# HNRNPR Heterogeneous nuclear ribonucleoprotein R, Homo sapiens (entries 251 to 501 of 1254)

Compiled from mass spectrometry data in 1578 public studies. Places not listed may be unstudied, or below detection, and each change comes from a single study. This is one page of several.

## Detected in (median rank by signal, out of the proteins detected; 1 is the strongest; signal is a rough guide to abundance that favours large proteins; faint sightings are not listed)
SW48 cells	rank 210 of 3400 (1 study)
cancer cell lines	rank 300 of 6900 (2 studies, 210 to 390)
HMy2.C1R cells	rank 320 of 7700 (1 study)
HFFF2 cells	rank 300 of 6700 (1 study)
MFM223 and MDA-MB-231 cells	rank 310 of 6900 (1 study)
SET-2 cells	rank 280 of 5900 (1 study)
RKO cells	rank 270 of 5200 (9 studies, middle half 160 to 320)
skin tumor	rank 220 of 3500 (2 studies)
CD8+ CAR-T cells	rank 300 of 6400 (1 study)
N/TERT-1 keratinocytes	rank 310 of 6900 (1 study)
A549 cells (Homo sapiens with Influenza A virus)	rank 320 of 7100 (4 studies, 120 to 440)
EA.hy926 cells	rank 330 of 7900 (2 studies, 240 to 430)
Caco-2 cells (Homo sapiens with Severe acute respiratory syndrome coronavirus 2)	rank 270 of 5100 (4 studies, 240 to 380)
conventional CD4+ T cells	rank 210 of 3000 (1 study)
gastric tumor tissue immune cells	rank 150 of 1600 (1 study)
pancreatic neuroendocrine neoplasm	rank 320 of 7000 (1 study)
hematopoietic stem cells	rank 220 of 3500 (1 study)
OCI cells	rank 200 of 2900 (1 study)
iPSC-derived astrocytes	rank 310 of 6800 (3 studies, 220 to 400)
OECM-1 cells	rank 310 of 6700 (1 study)
embryo	rank 130 of 1200 (1 study)
RD cells (Homo sapiens with Enterovirus A71)	rank 200 of 2600 (1 study)
prostate cancer organoids	rank 320 of 7100 (1 study)
SiHa cells (Homo sapiens with Human papillomavirus type 16)	rank 240 of 3900 (1 study)
HCCLM3 cells	rank 290 of 5800 (1 study)
HEK293T cells (Homo sapiens with Human immunodeficiency virus 2)	rank 110 of 820 (1 study)
C3A cells	rank 230 of 3400 (1 study)
medial ganglionic eminence	rank 110 of 760 (1 study)
neural stem cell spheroids	rank 200 of 2600 (1 study)
LN-229 cells	rank 210 of 2900 (1 study)
pancreatic islets	rank 270 of 4700 (3 studies, 84 to 960)
pancreatic β-like cell spheroids	rank 190 of 2400 (1 study)
enteroids	rank 310 of 6300 (1 study)
K029A cells	rank 320 of 6600 (1 study)
Calu-3 cells	rank 340 of 7400 (2 studies, 200 to 480)
astrocytes (Homo sapiens with Severe acute respiratory syndrome coronavirus 2)	rank 300 of 5600 (1 study)
Jurkat cells	rank 280 of 5000 (18 studies, middle half 200 to 360)
gingival fibroblasts (Homo sapiens with Human alphaherpesvirus 1)	rank 290 of 5200 (1 study)
SK-N-SH cells (Homo sapiens with Japanese encephalitis virus)	rank 220 of 3200 (1 study)
imBMEP-A cells	rank 240 of 3500 (1 study)
ileum	rank 240 of 3500 (1 study)
striatum	rank 120 of 840 (1 study)
retinal pigment epithelium	rank 340 of 7100 (1 study)
BeWo b30 cells	rank 260 of 4000 (1 study)
astrocytes	rank 250 of 4000 (3 studies, 240 to 960)
honeycomb cyst airway	rank 240 of 3500 (1 study)
urothelial cells	rank 350 of 7500 (1 study)
MDA-MB-468 cells	rank 300 of 5600 (5 studies, 210 to 520)
SK-N-SH cells	rank 230 of 3300 (1 study)
embryoid bodies	rank 350 of 7200 (1 study)
U937 cells	rank 300 of 5400 (6 studies, 140 to 1100)
CD3+ T cells	rank 230 of 3100 (1 study)
Kasumi-1 cells	rank 290 of 5000 (2 studies, 110 to 470)
urothelial cells (Homo sapiens with BK polyomavirus)	rank 360 of 7500 (1 study)
colorectal cancer organoids	rank 330 of 6200 (3 studies, 120 to 480)
small airway	rank 210 of 2600 (1 study)
bone marrow plasma cells	rank 290 of 4900 (2 studies, 230 to 360)
pancreatic stellate cells	rank 270 of 4200 (1 study)
renal proximal tubular epithelial cells	rank 360 of 7500 (1 study)
N/TERT keratinocytes	rank 290 of 4700 (1 study)
A549 cells (Homo sapiens with Influenza B virus)	rank 310 of 5300 (1 study)
KARPAS-45 cells	rank 240 of 3400 (1 study)
A549 cells (Homo sapiens with Severe acute respiratory syndrome coronavirus 2)	rank 270 of 4100 (4 studies, 200 to 420)
HT-29 cells	rank 360 of 7100 (6 studies, 220 to 530)
MCF7 cells	rank 270 of 4100 (38 studies, middle half 180 to 460)
P12-ICHIKAWA cells	rank 240 of 3300 (1 study)
H4 cells	rank 300 of 5100 (1 study)
MelJuSo cells	rank 300 of 5000 (2 studies, 160 to 450)
cartilage chondrocytes	rank 240 of 3100 (1 study)
PEER cells	rank 250 of 3400 (1 study)
SK-N-SH cells (Homo sapiens with West Nile virus)	rank 240 of 3200 (1 study)
kidney tubulointerstitium	rank 350 of 6800 (1 study)
HFF-1 cells (Homo sapiens with Human betaherpesvirus 5)	rank 310 of 5100 (1 study)
HEK293T cells (Homo sapiens with Human immunodeficiency virus 1)	rank 120 of 800 (1 study)
SU.86.86 cells	rank 380 of 7900 (1 study)
AGS cells	rank 320 of 5300 (3 studies, 300 to 520)
induced pluripotent stem cells	rank 360 of 7000 (20 studies, middle half 220 to 530)
lateral ganglionic eminence	rank 120 of 770 (1 study)
HCT116 cells	rank 300 of 4900 (33 studies, middle half 230 to 410)
NCI-H1568 cells	rank 370 of 7200 (1 study)
transplanted colon organoids	rank 300 of 4700 (1 study)
VCaP cells	rank 370 of 7100 (1 study)
renal proximal tubular epithelial cells (Homo sapiens with BK polyomavirus)	rank 380 of 7500 (1 study)
LPS141 cells	rank 400 of 8200 (1 study)
mature monocyte-derived dendritic cells (Homo sapiens with human herpesvirus 1)	rank 270 of 3800 (1 study)
hTERT RPE-1 cells	rank 370 of 7100 (3 studies, 320 to 460)
iPSC-derived neural stem cells (Homo sapiens with Zika virus)	rank 170 of 1500 (1 study)
iPSC-derived neural stem cells	rank 170 of 1500 (1 study)
MAST109 cells	rank 410 of 8700 (1 study)
granulosa cells	rank 280 of 4000 (4 studies, 200 to 500)
Mast97 cells	rank 410 of 8700 (1 study)
midbrain organoids	rank 290 of 4400 (2 studies, 260 to 330)
U1 cells (Homo sapiens with Human immunodeficiency virus 1)	rank 360 of 6400 (1 study)
metastatic pancreatic ductal adenocarcinoma tumor	rank 370 of 7000 (1 study)
A2780 cells	rank 350 of 6100 (4 studies, 280 to 420)
bone marrow	rank 280 of 3800 (2 studies, 190 to 360)
SUM159PT cells	rank 330 of 5600 (6 studies, 82 to 740)
exocrine pancreas	rank 340 of 5800 (2 studies, 220 to 460)
AML cells	rank 340 of 5800 (4 studies, 240 to 480)
iPSC-derived cardiomyocytes	rank 300 of 4600 (8 studies, middle half 140 to 420)
SUP-T1 cells	rank 230 of 2700 (2 studies, 220 to 240)
placental villi	rank 260 of 3200 (1 study)
PNT1A cells	rank 330 of 5300 (1 study)
KMS-34 cells	rank 310 of 4700 (1 study)
lymphoma cell lines	rank 430 of 9100 (1 study)
A549 cells	rank 360 of 6200 (31 studies, middle half 210 to 470)
tumor	rank 360 of 6200 (1 study)
thyroid gland	rank 290 of 4000 (3 studies, 240 to 340)
Calu-3 cells (Homo sapiens with Severe acute respiratory syndrome coronavirus 2)	rank 390 of 7400 (4 studies, 270 to 1100)
neural stem cells	rank 420 of 8400 (2 studies, 190 to 640)
iPSC-derived neural stem cells (Homo sapiens with Dengue virus)	rank 180 of 1500 (1 study)
LOUCY cells	rank 280 of 3600 (1 study)
glioblastoma tumor	rank 260 of 3100 (1 study)
U251 cells	rank 340 of 5400 (3 studies, 170 to 380)
lung airway cells	rank 180 of 1500 (1 study)
choroid plexus organoids	rank 370 of 6300 (1 study)
PEO1 cells	rank 370 of 6300 (1 study)
placental villi (Homo sapiens with Zika virus)	rank 260 of 3200 (1 study)
C-28/I2 cells	rank 290 of 3800 (1 study)
ALL-SIL cells	rank 270 of 3300 (1 study)
naive B cells	rank 270 of 3300 (2 studies, 160 to 380)
SCC13 cells	rank 310 of 4400 (1 study)
JJN-3 cells	rank 440 of 8400 (1 study)
MCF10A cells	rank 280 of 3400 (11 studies, middle half 250 to 690)
cancer-associated fibroblasts	rank 390 of 6700 (2 studies, 380 to 400)
H460 cells	rank 330 of 4800 (2 studies, 210 to 450)
iPSC-derived skeletal muscle cells	rank 160 of 1200 (1 study)
BLM cells	rank 420 of 7700 (1 study)
Purkinje cells	rank 280 of 3400 (1 study)
MDA-MB-231 cells	rank 310 of 4100 (40 studies, middle half 200 to 610)
NCH82 cells	rank 250 of 2600 (1 study)
DU145 cells	rank 390 of 6200 (2 studies, 110 to 660)
SK-MEL-2 cells	rank 440 of 8000 (1 study)
cardiac organoids	rank 360 of 5200 (2 studies, 320 to 400)
LS174T cells	rank 340 of 4700 (2 studies, 330 to 350)
breast tumor	rank 280 of 3200 (9 studies, middle half 180 to 470)
HSB-2 cells	rank 290 of 3300 (1 study)
LM3 cells	rank 360 of 5300 (1 study)
prostate	rank 250 of 2500 (5 studies, 170 to 490)
HPNE cells	rank 350 of 4900 (1 study)
breast cell lines	rank 240 of 2300 (1 study)
hippocampal graft (Homo sapiens with Mus musculus)	rank 440 of 7600 (1 study)
cerebellar white matter	rank 150 of 890 (1 study)
pheochromocytoma cells	rank 300 of 3600 (1 study)
NBL-S cells	rank 310 of 3900 (1 study)
IMR-32 cells	rank 280 of 3200 (1 study)
osteosarcoma cells	rank 430 of 7100 (1 study)
TEX cells	rank 420 of 6800 (1 study)
epithelial cells	rank 270 of 2900 (1 study)
T47D cells	rank 340 of 4300 (8 studies, middle half 280 to 510)
NT2 cells	rank 400 of 6100 (2 studies, 350 to 450)
WPMY-1 cells	rank 290 of 3100 (1 study)
DKFZ-BT40 cells	rank 390 of 5600 (1 study)
lung adenocarcinoma	rank 360 of 4800 (2 studies, 250 to 470)
iPSC-derived cardiomyocyte differentiation culture	rank 340 of 4400 (1 study)
CCRF-CEM cells	rank 310 of 3600 (1 study)
epidermis	rank 250 of 2300 (3 studies, 170 to 990)
Panc 10.05 cells	rank 390 of 5500 (1 study)
AsPC-1 cells	rank 330 of 4000 (3 studies, 130 to 430)
differentiated SH-SY5Y cells	rank 190 of 1300 (1 study)
C-33 A cells	rank 190 of 1400 (1 study)
MKN cells	rank 250 of 2200 (1 study)
HEK293T cells (Homo sapiens with Severe acute respiratory syndrome coronavirus 2)	rank 380 of 5200 (1 study)
low-density neutrophils	rank 300 of 3200 (1 study)
epithelium overlying fibroblastic foci	rank 270 of 2500 (1 study)
liver sinusoidal endothelial cells	rank 440 of 6800 (1 study)
trophectoderm-like cells	rank 500 of 8600 (1 study)
NLF cells	rank 320 of 3600 (1 study)
Ishikawa cells	rank 390 of 5400 (2 studies, 340 to 450)
MRC-5 cells (Homo sapiens with Simian adenovirus Y25 with Severe acute respiratory syndrome coronavirus 2)	rank 410 of 5900 (1 study)
neuroblastoma cells	rank 210 of 1600 (3 studies, 170 to 420)
brain microvascular endothelial cells	rank 380 of 4900 (5 studies, 250 to 780)
PC-3 cells	rank 410 of 5800 (10 studies, middle half 290 to 660)
Huh7 cells	rank 440 of 6500 (14 studies, middle half 220 to 550)
A431 cells	rank 430 of 6200 (4 studies, 340 to 570)
WM-266-4 cells	rank 270 of 2500 (1 study)
MOLT-16 cells	rank 320 of 3400 (1 study)
subplate	rank 160 of 830 (1 study)
Panc-1 cells	rank 400 of 5300 (9 studies, middle half 170 to 490)
peripheral blood mononuclear cells	rank 420 of 5900 (5 studies, 180 to 530)
T cells	rank 340 of 3700 (7 studies, 180 to 1100)
maternal-fetal contact region	rank 190 of 1200 (1 study)
endometrial organoids	rank 180 of 1100 (1 study)
BT-474 cells	rank 430 of 5800 (4 studies, 90 to 670)
A549 cells (Homo sapiens with Simian adenovirus Y25 with Severe acute respiratory syndrome coronavirus 2)	rank 450 of 6400 (1 study)
iPSC-derived endothelial cells	rank 460 of 6700 (1 study)
colorectal tumor	rank 360 of 4000 (5 studies, 270 to 540)
SiHa cells	rank 210 of 1400 (1 study)
gastric tumor tissue	rank 220 of 1500 (1 study)
induced regulatory T cells	rank 330 of 3500 (1 study)
RD cells	rank 500 of 7700 (2 studies, 300 to 690)
AC16 cells	rank 460 of 6500 (2 studies, 340 to 570)
pluripotent stem cells	rank 430 of 5600 (1 study)
umbilical vein endothelial cells	rank 360 of 4100 (6 studies, 210 to 680)
paraganglioma	rank 330 of 3500 (1 study)
MCF7 and T47D cells	rank 490 of 7400 (1 study)
JHOC-5 cells	rank 470 of 6900 (2 studies, 340 to 610)
BPH1 cells	rank 230 of 1600 (1 study)
HBEC3-KT cells	rank 390 of 4600 (1 study)
pericytes (Homo sapiens with Human immunodeficiency virus 1 with Severe acute respiratory syndrome coronavirus 2)	rank 460 of 6500 (1 study)
MIA PaCa-2 cells	rank 400 of 4900 (11 studies, middle half 240 to 470)
DLD-1 cells	rank 360 of 3800 (9 studies, middle half 310 to 650)
CD8+ T cell clones	rank 310 of 2800 (1 study)
C1R cells	rank 270 of 2200 (1 study)
Huh7 xenograft tumor (Homo sapiens with Mus musculus)	rank 380 of 4400 (1 study)
HFF-1 cells (Homo sapiens with Monkeypox virus)	rank 320 of 3000 (1 study)
placenta barrier model	rank 480 of 7000 (1 study)
THP-1 cells (Homo sapiens with Semliki Forest virus)	rank 410 of 4900 (1 study)
lung tumor	rank 400 of 4700 (5 studies, 380 to 780)
colon organoids	rank 340 of 3300 (3 studies, 180 to 480)
cholangiocytes	rank 500 of 7500 (1 study)
pericytes (Homo sapiens with Severe acute respiratory syndrome coronavirus 2)	rank 470 of 6500 (1 study)
Caco-2 cells	rank 390 of 4500 (7 studies, 260 to 1500)
LNCaP cells	rank 410 of 5000 (8 studies, middle half 370 to 610)
testis	rank 370 of 3900 (2 studies, 340 to 400)
dental pulp stem cells	rank 390 of 4400 (1 study)
OVCAR-8 cells	rank 460 of 6000 (3 studies, 370 to 700)
ascending colon	rank 280 of 2300 (1 study)
lung microvascular endothelial cells	rank 400 of 4600 (1 study)
ovary	rank 360 of 3600 (2 studies, 190 to 530)
MOLM-13 cells	rank 420 of 4800 (4 studies, 220 to 590)
NCI-H23 cells	rank 440 of 5400 (2 studies, 140 to 740)
HGEK-16 gingival keratinocytes (Homo sapiens with Aggregatibacter actinomycetemcomitans)	rank 350 of 3300 (1 study)
brain endothelial cells	rank 560 of 8500 (1 study)
AMO-1 cells	rank 380 of 3900 (2 studies, 350 to 410)
EBC-1 cells	rank 430 of 5000 (2 studies, 180 to 670)
OVCAR-3 cells	rank 520 of 7300 (3 studies, 340 to 570)
HK-2 cells	rank 410 of 4600 (2 studies, 220 to 610)
EGI-1 cells	rank 460 of 5800 (1 study)
high-grade glioma	rank 360 of 3500 (2 studies, 170 to 550)
SK-OV-3 cells	rank 380 of 3900 (5 studies, 240 to 680)
adrenal gland	rank 480 of 6300 (3 studies, 440 to 1100)
RPE1 cells	rank 330 of 3000 (6 studies, 130 to 490)
NB1 cells	rank 560 of 8300 (2 studies, 510 to 620)
HGEK-16 gingival keratinocytes	rank 340 of 3100 (1 study)
monocyte-derived mature dendritic cells (Homo sapiens with Human alphaherpesvirus 1)	rank 390 of 3900 (1 study)
activated CD4+ T cells	rank 360 of 3400 (1 study)
endothelial cells	rank 320 of 2700 (2 studies, 62 to 580)
pancreatic stroma	rank 280 of 2000 (1 study)
OMM2.5 cells	rank 360 of 3400 (1 study)
induced hepatocytes	rank 480 of 5900 (1 study)
A1847 cells	rank 410 of 4400 (1 study)
adipose-derived stem cells	rank 350 of 3100 (1 study)
iPSC-derived microglia	rank 430 of 4800 (4 studies, 340 to 1200)
myospheres	rank 310 of 2500 (1 study)
skin fibroblasts	rank 390 of 3900 (8 studies, middle half 360 to 640)
2102Ep cells	rank 360 of 3200 (1 study)
HUVEC	rank 500 of 6300 (6 studies, 310 to 690)
HFE cells	rank 260 of 1700 (1 study)
coronary artery endothelial cells	rank 350 of 3100 (3 studies, 340 to 520)
chorionic villi	rank 210 of 1100 (2 studies, 70 to 360)